Title: C-X-C motif chemokine 6 (CXCL6), Homo sapiens

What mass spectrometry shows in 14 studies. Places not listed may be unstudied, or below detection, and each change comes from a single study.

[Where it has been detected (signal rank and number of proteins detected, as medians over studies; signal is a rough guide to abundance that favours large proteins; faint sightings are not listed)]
- DKFZ-BT66 cells	no. 1100 of 5700 (1 study)
- astrocytes (Homo sapiens with Severe acute respiratory syndrome coronavirus 2)	no. 1200 of 5600 (1 study)
- astrocytes (Homo sapiens with Human immunodeficiency virus 1 with Severe acute respiratory syndrome coronavirus 2)	no. 1300 of 5600 (1 study)
- bronchoalveolar lavage fluid	no. 1200 of 2000 (1 study)
- granulosa cells	no. 2700 of 5700 (1 study)
- DKFZ-BT40 cells	no. 2900 of 5600 (1 study)
- astrocytes	no. 2900 of 5600 (1 study)
- coronary artery smooth muscle cells	no. 2400 of 3800 (1 study)
- iPSC-derived macrophages	no. 4900 of 9100 (1 study)

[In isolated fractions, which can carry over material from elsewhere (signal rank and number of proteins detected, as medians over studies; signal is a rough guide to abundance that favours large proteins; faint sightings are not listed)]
- T24 cells, extracellular matrix	no. 62 of 880 (1 study)
- cardiac progenitor cells, extracellular vesicles	no. 150 of 1100 (1 study)
- amniotic mesenchymal stem cells, culture medium	no. 240 of 970 (1 study)

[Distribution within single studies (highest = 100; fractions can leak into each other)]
- SUM149PT cells 100, BT-20 cells 16, HCC38 cells 12, MDA-MB-157 cells 10, down to T47D cells 5

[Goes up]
- SARS-CoV-2 infection vs mock — primary human brain astrocytes cultured from healthy cortical tissue — 4.3× (n=3)
- HIV-1 and SARS-CoV-2 co-infection vs mock — primary human brain astrocytes cultured from healthy cortical tissue — 4.1× (n=3)
- wild-type anastellin (30 µM, 24 h) vs untreated — conditioned basal media from primary human coronary artery smooth muscle cells — 26× (n=3)
- L37AY40A mutant anastellin (30 µM, 24 h) vs untreated — conditioned basal media from primary human coronary artery smooth muscle cells — 32× (n=3)
- IL-1β priming vs unprimed — conditioned medium of placenta-derived mesenchymal stromal cells from human donors — 7.3× (n=3)

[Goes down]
- ancestral SARS-CoV-2 (3 days) vs not infected — human Calu-3 lung adenocarcinoma cells — 1.4× (n=3)
- alpha variant SARS-CoV-2 (3 days) vs not infected — human Calu-3 lung adenocarcinoma cells — 1.4× (n=3)
- 5 uM alpha-amanitin (24 h) vs DMSO control — secretome (conditioned medium) of human Huh-7 cells — 1.9× (n=2)

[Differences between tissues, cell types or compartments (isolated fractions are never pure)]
- P1 subpopulation vs unfractionated bulk sEVs — Homo sapiens cardiac progenitor cells extracellular vesicles — 2.9× lower (n=4)
- P1 vs P2 subpopulation — small extracellular vesicles from human cardiac progenitor cell cultures, SEC-separated — 2.4× lower (n=4)